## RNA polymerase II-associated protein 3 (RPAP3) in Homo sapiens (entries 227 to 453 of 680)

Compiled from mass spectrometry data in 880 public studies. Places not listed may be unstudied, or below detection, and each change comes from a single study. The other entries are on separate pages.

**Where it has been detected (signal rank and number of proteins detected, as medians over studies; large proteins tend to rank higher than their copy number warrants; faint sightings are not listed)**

- glioblastoma cells [rank 2100 of 7200 (3 studies, 800 to 2900)]
- Caki-1 cells [rank 1500 of 3400 (1 study)]
- intrahepatic cholangiocarcinoma cell lines [rank 1300 of 2700 (1 study)]
- hESC-derived organoids [rank 2100 of 7200 (1 study)]
- P12-ICHIKAWA cells [rank 1500 of 3300 (1 study)]
- MDA-MB-231 cells [rank 1900 of 5600 (24 studies, middle half 1200 to 2400)]
- Mono-Mac-6 cells [rank 2000 of 6000 (1 study)]
- SKM-1 cells [rank 2000 of 6000 (1 study)]
- OPM-2 cells [rank 2300 of 8100 (1 study)]
- MOLM-13 cells [rank 1900 of 5800 (3 studies, 1600 to 2000)]
- THP-1 cells (Homo sapiens with Semliki Forest virus) [rank 1800 of 4900 (1 study)]
- SUIT-2 cells [rank 1200 of 2300 (2 studies, 980 to 1500)]
- Jurkat cells [rank 2000 of 6200 (17 studies, middle half 1400 to 2500)]
- LM3 cells [rank 1800 of 5300 (1 study)]
- ERα-CALUX cells [rank 1800 of 4700 (1 study)]
- HT-1080 cells [rank 2100 of 6600 (4 studies, 1700 to 2800)]
- tumor pericytes [rank 1900 of 5600 (1 study)]
- prostate cancer organoids [rank 2200 of 7100 (1 study)]
- SQ20B cells [rank 1500 of 3200 (1 study)]
- EOL-1 cells [rank 2000 of 5900 (1 study)]
- SH-SY5Y cells [rank 2200 of 7500 (12 studies, middle half 1900 to 2500)]
- LNCaP cells [rank 2000 of 6100 (6 studies, 1100 to 3000)]
- LPS141 cells [rank 2100 of 6600 (1 study)]
- MM.1S cells [rank 1900 of 5600 (8 studies, middle half 1500 to 2500)]
- LUHMES cells [rank 1800 of 4700 (2 studies, 1400 to 2100)]
- SK-MEL-2 cells [rank 2100 of 6600 (1 study)]
- A375R cells [rank 2000 of 5600 (1 study)]
- LS174T cells [rank 1800 of 4700 (2 studies, 1700 to 1900)]
- cerebral organoids [rank 2000 of 6100 (7 studies, 790 to 2800)]
- HCA2 fibroblasts [rank 1200 of 2000 (1 study)]
- TT cells [rank 2400 of 8100 (1 study)]
- AC16 cells (Homo sapiens with Severe acute respiratory syndrome coronavirus 2) [rank 1700 of 4400 (1 study)]
- synovial membrane [rank 2200 of 7000 (1 study)]
- MCF10A cells [rank 2300 of 7300 (4 studies, 1100 to 3100)]
- Capan-2 cells [rank 1900 of 4900 (1 study)]
- SCC61 cells [rank 1500 of 3300 (1 study)]
- NIH:OVCAR-3 cells [rank 1900 of 4900 (1 study)]
- A-498 cells [rank 2000 of 5300 (2 studies, 1700 to 2200)]
- CD8+ CAR-T cells [rank 2100 of 6400 (1 study)]
- pericytes [rank 2200 of 6500 (1 study)]
- HEK293 Flp-In cells [rank 2500 of 8400 (1 study)]
- C-28/I2 cells [rank 1700 of 3800 (1 study)]
- LP-1 cells [rank 2500 of 8100 (1 study)]
- LN-229 cells [rank 1500 of 2900 (1 study)]
- A549 cells (Homo sapiens with Influenza B virus) [rank 2000 of 5300 (1 study)]
- tumor [rank 2200 of 6200 (1 study)]
- prefrontal cortex [rank 2500 of 8500 (1 study)]
- HAP1 cells [rank 2300 of 7100 (10 studies, middle half 1500 to 2500)]
- neural stem cells [rank 2500 of 8400 (2 studies, 1600 to 3500)]
- leukemic stem/progenitor cells [rank 2400 of 7800 (1 study)]
- RPMI-8226 cells [rank 2200 of 6200 (2 studies, 1600 to 2800)]
- Huh1 cells [rank 2100 of 5900 (2 studies, 1800 to 2500)]
- DLD-1 cells [rank 1700 of 3800 (9 studies, middle half 1500 to 1800)]
- brain organoids (Homo sapiens with Oropouche virus) [rank 2000 of 5200 (1 study)]
- glioma stem cells [rank 2300 of 7000 (3 studies, 470 to 3400)]
- coronary artery smooth muscle cells [rank 1800 of 4000 (1 study)]
- pleura [rank 2100 of 5500 (1 study)]
- hematopoietic stem cells [rank 1600 of 3500 (1 study)]
- MIA PaCa-2 cells [rank 2200 of 6100 (8 studies, middle half 1500 to 2700)]
- T cells [rank 1900 of 4400 (5 studies, 1600 to 2800)]
- mobilized peripheral blood CD34+ cells [rank 2600 of 8300 (1 study)]
- MKL-1 cells (Homo sapiens with Merkel cell polyomavirus) [rank 1800 of 3900 (1 study)]
- CCRF-CEM cells [rank 1700 of 3600 (1 study)]
- HMC3 cells [rank 2500 of 8100 (2 studies, 1900 to 3200)]
- MV4-11 cells [rank 2300 of 6300 (6 studies, 940 to 3000)]
- OCI-AML3 cells [rank 1900 of 4300 (3 studies, 1500 to 2400)]
- iPS cells [rank 1800 of 3800 (4 studies, 1600 to 2300)]
- bone marrow stromal stem cells [rank 1700 of 3700 (1 study)]
- AC16 cells [rank 2300 of 6500 (2 studies, 1800 to 2800)]
- germinal vesicle oocytes [rank 2200 of 6000 (1 study)]
- PC-3 cells [rank 2300 of 6400 (9 studies, middle half 1400 to 2600)]
- THP-1 macrophages [rank 2100 of 5200 (8 studies, middle half 1600 to 2300)]
- VCaP cells [rank 2300 of 6300 (2 studies, 2200 to 2400)]
- differentiated neural progenitor cells [rank 2200 of 5900 (1 study)]
- SNU-387 cells [rank 2300 of 6300 (2 studies, 1500 to 3100)]
- valve interstitial cells [rank 2500 of 7600 (1 study)]
- T47D cells [rank 2100 of 5200 (6 studies, 800 to 3000)]
- SU.86.86 cells [rank 2600 of 7900 (1 study)]
- cholangiocytes [rank 2500 of 7500 (1 study)]
- SK-N-SH cells (Homo sapiens with Severe acute respiratory syndrome coronavirus 2) [rank 2000 of 4600 (1 study)]
- pancreatic neuroendocrine neoplasm [rank 2400 of 7000 (1 study)]
- RT-112 cells [rank 1500 of 2600 (2 studies, 1400 to 1600)]
- aortic smooth muscle cells [rank 2100 of 5300 (1 study)]
- U251 cells [rank 2200 of 5400 (3 studies, 1600 to 2300)]
- RD cells [rank 2600 of 7700 (2 studies, 2200 to 2900)]
- RCC4 cells [rank 2300 of 6300 (1 study)]
- iPSC-derived neurons [rank 2400 of 6800 (6 studies, 1400 to 3400)]
- DKFZ-BT40 cells [rank 2200 of 5600 (1 study)]
- adrenal gland [rank 2500 of 6900 (2 studies, 490 to 4500)]
- H4 cells [rank 2100 of 5100 (1 study)]
- ACH-3P cells [rank 1500 of 2600 (1 study)]
- MKN cells [rank 1400 of 2200 (1 study)]
- skin fibroblasts [rank 1900 of 3900 (4 studies, 1500 to 6100)]
- cancer-associated fibroblasts [rank 2400 of 6700 (2 studies, 1100 to 3800)]
- low-grade serous ovarian carcinoma cell lines [rank 2200 of 5500 (1 study)]
- A1847 cells [rank 2000 of 4400 (1 study)]
- pancreatic cancer cell lines [rank 1800 of 3500 (1 study)]
- AML cells [rank 2300 of 5800 (4 studies, 670 to 2900)]
- HMy2.C1R cells [rank 2600 of 7700 (1 study)]
- C1R cells [rank 1400 of 2200 (1 study)]
- placenta barrier model [rank 2500 of 7000 (1 study)]
- MCF-7 cells [rank 2200 of 5400 (25 studies, middle half 1700 to 2500)]
- SeAx cells [rank 1800 of 3500 (1 study)]
- peripheral blood mononuclear cells [rank 2400 of 6100 (4 studies, 2000 to 3100)]
- LX-2 cells [rank 2600 of 7300 (2 studies)]
- LOUCY cells [rank 1800 of 3600 (1 study)]
- WPMY-1 cells [rank 1700 of 3100 (1 study)]
- OE19 cells [rank 1700 of 3200 (1 study)]
- OVCAR-8 cells [rank 2400 of 6300 (2 studies, 1300 to 3500)]
- Calu-3 cells [rank 2600 of 7400 (2 studies, 2000 to 3300)]
- KARPAS-45 cells [rank 1800 of 3400 (1 study)]
- SK-N-BE(2) cells [rank 2500 of 6600 (2 studies, 2400 to 2600)]
- BJ-5ta cells [rank 2400 of 6400 (1 study)]
- HPB-ALL cells [rank 1700 of 3200 (1 study)]
- RPE1 cells [rank 2200 of 5100 (2 studies, 1600 to 2800)]
- pluripotent stem cells [rank 2300 of 5600 (1 study)]
- EGI-1 cells [rank 2300 of 5800 (1 study)]
- naive T cells [rank 2300 of 5400 (1 study)]
- ARPE-19 cells [rank 2500 of 6600 (2 studies, 1900 to 3100)]
- lentoid bodies [rank 2900 of 8700 (1 study)]
- choroid plexus organoids [rank 2500 of 6300 (1 study)]
- lymphoblastoid cells [rank 1900 of 3600 (2 studies)]
- DU145 cells [rank 2500 of 6200 (2 studies, 2100 to 2900)]
- N/TERT keratinocytes [rank 2100 of 4700 (1 study)]
- A549-ACE2 cells (Homo sapiens with Severe acute respiratory syndrome-related coronavirus) [rank 2400 of 5700 (1 study)]
- memory T cells [rank 2300 of 5500 (1 study)]
- trophoblast stem cells [rank 2300 of 5200 (2 studies, 1300 to 3300)]
- Expi293F cells [rank 1900 of 3400 (1 study)]
- endometrium [rank 2000 of 4000 (1 study)]
- neural progenitor cells [rank 2700 of 7300 (3 studies, 2400 to 2900)]
- IGROV1 cells [rank 2300 of 5200 (1 study)]
- urothelial tumor cells [rank 1900 of 3700 (1 study)]
- MEG-01 cells [rank 2700 of 7300 (2 studies, 2400 to 3100)]
- SK-N-BE(2) cells (Homo sapiens with Human alphaherpesvirus 3) [rank 2400 of 5600 (1 study)]
- SaOS-2 cells [rank 2400 of 5400 (2 studies, 2200 to 2500)]
- MNT-1 cells [rank 2400 of 5800 (2 studies, 2000 to 2900)]
- ABC-1 cells [rank 1900 of 3300 (1 study)]
- induced neurons [rank 2600 of 6700 (4 studies, 1200 to 3500)]
- WaGa cells (Homo sapiens with Merkel cell polyomavirus) [rank 2100 of 4200 (1 study)]
- brain microvascular endothelial cells [rank 2600 of 6300 (2 studies, 2400 to 2700)]
- colorectal tumor [rank 2500 of 6100 (3 studies, 2300 to 2600)]
- H4 neuroglioma cells [rank 1900 of 3500 (1 study)]
- lung [rank 3100 of 8800 (3 studies, 2200 to 4300)]
- PEER cells [rank 1900 of 3400 (1 study)]
- AMO-1 cells [rank 2400 of 5300 (1 study)]
- CD4+ T cells [rank 2900 of 7700 (2 studies, 1900 to 3900)]
- HEL cells [rank 2400 of 5500 (1 study)]
- HFF-1 cells [rank 2800 of 7200 (2 studies, 2400 to 3200)]
- esophagus [rank 1900 of 3400 (1 study)]
- EA.hy926 cells [rank 2900 of 7900 (2 studies, 2900 to 3000)]
- iPSC-derived astrocytes [rank 2700 of 6900 (3 studies, 2300 to 3100)]
- MOLT-16 cells [rank 1900 of 3400 (1 study)]
- keratinocytes [rank 2100 of 4100 (4 studies, 1900 to 2300)]
- trophectoderm-like cells [rank 3100 of 8600 (1 study)]
- SK-N-BE(2)-C cells [rank 2300 of 4700 (1 study)]
- MelJuSo cells [rank 2400 of 5000 (2 studies, 2100 to 2600)]
- ALL-SIL cells [rank 1900 of 3300 (1 study)]
- AML blasts [rank 2500 of 5800 (2 studies, 2100 to 3000)]
- skull [rank 2400 of 5100 (1 study)]
- HSB-2 cells [rank 1900 of 3300 (1 study)]
- Huh-7 Lunet cells [rank 1800 of 2700 (1 study)]
- SUP-T1 cells [rank 1800 of 2700 (2 studies, 1600 to 2000)]
- colon organoids [rank 2500 of 5400 (2 studies, 2200 to 2800)]
- pancreatic islets [rank 2300 of 4700 (1 study)]
- peripheral blood leukocytes [rank 2200 of 4100 (1 study)]
- neutrophils [rank 2100 of 3800 (2 studies, 720 to 3500)]
- iPSC-derived cardiomyocyte differentiation culture [rank 2300 of 4400 (1 study)]
- 92-1 cells [rank 1900 of 2900 (1 study)]
- BE(2)-C cells [rank 2500 of 5400 (2 studies, 2400 to 2700)]
- iPSC-derived myoblasts [rank 2600 of 5700 (1 study)]
- OMM2.5 cells [rank 2000 of 3400 (1 study)]
- OECM-1 cells [rank 2800 of 6700 (1 study)]
- JHOC-5 cells [rank 2900 of 6900 (2 studies, 2300 to 3400)]
- trophectoderm stem cells [rank 1900 of 3000 (1 study)]
- vertebra [rank 2600 of 5700 (1 study)]
- pancreatic tumor [rank 3200 of 8200 (2 studies, 2800 to 3500)]
- transplanted colon organoids [rank 2400 of 4700 (1 study)]
- NCI-H2030 cells [rank 2600 of 5600 (2 studies)]
- HFF-1 cells (Homo sapiens with Human betaherpesvirus 5) [rank 2500 of 5100 (1 study)]
- mature monocyte-derived dendritic cells [rank 2200 of 3800 (1 study)]
- OV231 cells [rank 3000 of 7200 (1 study)]
- A431/CCKBR cells [rank 2100 of 3500 (1 study)]
- DKFZ-BT66 cells [rank 2700 of 5700 (1 study)]
- ES-2 cells [rank 2500 of 4800 (1 study)]
- coronary artery endothelial cells [rank 2400 of 4800 (2 studies, 1900 to 3000)]
- iPSC-derived cardioids [rank 2400 of 4600 (1 study)]
- PeTa cells [rank 2200 of 3700 (1 study)]
- ChiPS4 cells [rank 2200 of 3900 (1 study)]
- imBMEP-A cells [rank 2100 of 3500 (1 study)]
- KURAMOCHI cells [rank 2600 of 5100 (1 study)]
- HGEK-16 gingival keratinocytes (Homo sapiens with Aggregatibacter aphrophilus with Aggregatibacter actinomycetemcomitans) [rank 2100 of 3300 (1 study)]
- iPSC-derived dopaminergic neurons [rank 3400 of 8800 (1 study)]
- peripheral blood leukemia cells [rank 2700 of 5600 (3 studies, 2300 to 3200)]
- cortical organoids [rank 2700 of 5400 (2 studies, 2400 to 3000)]
- THP-1 cells (Homo sapiens with Mycobacterium marinum) [rank 2000 of 3100 (1 study)]
- NCI-H23 cells [rank 2800 of 6100 (2 studies, 2300 to 3400)]
- monocytes [rank 2300 of 3900 (1 study)]
- 2-cell embryo [rank 2900 of 6100 (1 study)]
- H441 cells [rank 3300 of 7700 (2 studies, 3000 to 3500)]
- HBEC3-KT cells [rank 2500 of 4600 (1 study)]
- neuroblastoma cells [rank 2300 of 3800 (1 study)]
- HepG2 cells [rank 2900 of 6200 (19 studies, middle half 2300 to 3200)]
- AGS cells [rank 3000 of 6500 (2 studies, 2700 to 3300)]
- melanoma [rank 3200 of 7400 (2 studies, 2300 to 4100)]
- glioblastoma stem cells [rank 2200 of 3400 (1 study)]
- HGEK-16 gingival keratinocytes (Homo sapiens with Aggregatibacter aphrophilus) [rank 2200 of 3300 (1 study)]
- bone marrow plasma cells [rank 2900 of 5900 (1 study)]
- iPSC-derived macrophages [rank 3200 of 7200 (2 studies, 3000 to 3400)]
- acute myeloid leukemia cells [rank 2500 of 4300 (1 study)]
- skin tumor [rank 3100 of 6500 (1 study)]
- A431 cells [rank 3400 of 8000 (2 studies, 3000 to 3800)]
- HD-MB03 cells [rank 2500 of 4300 (2 studies, 2200 to 2800)]
- bronchial epithelial cells [rank 2600 of 4600 (2 studies, 2100 to 3000)]
- OKF6/TERT1 cells [rank 2500 of 4100 (1 study)]
- dermal fibroblasts [rank 2900 of 5700 (6 studies, 1200 to 3600)]
- SK-HEP-1 cells [rank 2300 of 3600 (1 study)]
- breast [rank 2900 of 5900 (1 study)]
- monocyte-derived mature dendritic cells [rank 2400 of 3900 (1 study)]
- brain endothelial cells [rank 3600 of 8500 (1 study)]
- chronic lymphocytic leukemia cells [rank 2400 of 3800 (3 studies, 1900 to 2500)]
- lung tumor [rank 3100 of 6600 (3 studies, 2600 to 3500)]
- PNT1A cells [rank 2800 of 5300 (1 study)]
- OVSAHO cells [rank 2700 of 5000 (1 study)]
- RPTEC/TERT1 cells [rank 2500 of 4000 (1 study)]
- NCI-H292 cells [rank 3000 of 6000 (1 study)]
- iPSC-derived cardiomyocytes [rank 3100 of 6200 (5 studies, 1100 to 3600)]
- OE33 cells [rank 2900 of 5500 (1 study)]